**7-Ketodeoxycholic acid**

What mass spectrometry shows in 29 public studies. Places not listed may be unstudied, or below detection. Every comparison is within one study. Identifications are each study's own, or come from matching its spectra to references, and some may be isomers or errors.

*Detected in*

feces (Homo sapiens) | 6 studies
blood plasma (Mus musculus) | 3 studies
blood serum (Mus musculus) | 3 studies
urine (Homo sapiens) | 2 studies
cecal contents (Mus musculus) | 2 studies
right ventricle (Rattus norvegicus) | 2 studies
feces (microbial community with Homo sapiens) | 2 studies
feces (Canis lupus familiaris) | 1 study
small intestine contents (Mus musculus) | 1 study
cecal contents (Mus musculus with Clostridioides difficile) | 1 study
lung (Mus musculus) | 1 study
feces (Mus musculus) | 1 study
blood plasma (Mus musculus with Plasmodium chabaudi) | 1 study
cecum (Mus musculus) | 1 study
heart (Mus musculus) | 1 study
colon contents (Mus musculus) | 1 study
colon mucosa (Mus musculus) | 1 study
stomach contents (Mus musculus) | 1 study
proximal small intestine contents (Mus musculus) | 1 study
mid small intestine contents (Mus musculus) | 1 study
distal small intestine contents (Mus musculus) | 1 study
rumen fluid (Ovis aries) | 1 study
urine (Rattus norvegicus) | 1 study
blood plasma (Rattus norvegicus) | 1 study

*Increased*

cecal content of cefoperazone-treated adult C57BL/6 mice | 24 h after C. difficile challenge vs before challenge | 15x (n=7)
caecal contents of adult male conventional C57BL/6J mice | restraint stress (collected 45 min later) vs naive | 3.7x (n=7)
human feces | colorectal adenoma vs healthy controls | 5x (n=30)

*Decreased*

luminal contents of the cecum of C57BL/6 mice | amoxicillin vs vehicle | 45x (n=6)
luminal contents of the colon of C57BL/6 mice | amoxicillin vs vehicle | 39x (n=5)
luminal contents of the distal small intestine of C57BL/6 mice | amoxicillin vs vehicle | 32x (n=6)
human stool samples | Crohn's disease vs non-IBD controls | 1.6x (n=56)
stool of healthy adult volunteers | exclusive enteral nutrition diet vs omnivore diet | 7.6x (n=10)
stool of people with primary Clostridioides difficile infection | week 4 vs week 1 after diagnosis | 5.7x (n=36)
lung tissue of adult male C57BL/6J mice | antibiotics vs control water, both in air | quantified only in water, air (n=7)
luminal contents of the mid small intestine of C57BL/6 mice | amoxicillin vs vehicle | 19x (n=6)
luminal contents of the proximal small intestine of C57BL/6 mice | amoxicillin vs vehicle | 29x (n=6)
right ventricular free wall of adult male rats | SC144 vs vehicle, both in monocrotaline rats | 3.3x (n=10)
luminal contents of the stomach of C57BL/6 mice | amoxicillin vs vehicle | 8.1x (n=6)